**nova2, NOVA alternative-splicing regulator 2 in Danio rerio**

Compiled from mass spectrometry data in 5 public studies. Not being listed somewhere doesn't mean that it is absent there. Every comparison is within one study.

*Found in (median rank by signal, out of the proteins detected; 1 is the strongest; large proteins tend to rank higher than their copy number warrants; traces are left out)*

- larva  rank 520 of 3700 (2 studies, 430 to 610)
- embryo  rank 720 of 1500 (1 study)
- eye  rank 1700 of 2700 (1 study)
- larval trunk  rank 2500 of 5700 (1 study)